**XP_013836784.2 (myosin-3), Sus scrofa**

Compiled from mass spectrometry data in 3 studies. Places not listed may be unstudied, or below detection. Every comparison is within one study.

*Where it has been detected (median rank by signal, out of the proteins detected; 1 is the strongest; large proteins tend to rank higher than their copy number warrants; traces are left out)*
  skeletal muscle [rank 50 of 1800 (2 studies, 49 to 52)]
  skeletal muscle (upper arm) [rank 77 of 1600 (1 study)]
  skeletal muscle (thigh) [rank 89 of 1700 (1 study)]
  biceps femoris muscle [rank 90 of 910 (1 study)]
  triceps brachii muscle [rank 94 of 950 (1 study)]

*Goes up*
  differentiated vs proliferating, DMD [satellite cells isolated from skeletal muscle of 3-day-old pigs and expanded in culture]: 67x (n=4)
  DMD exon 52 deletion vs wild type, younger than 1 week [skeletal muscle of domestic pigs]: 3.3x (n=4)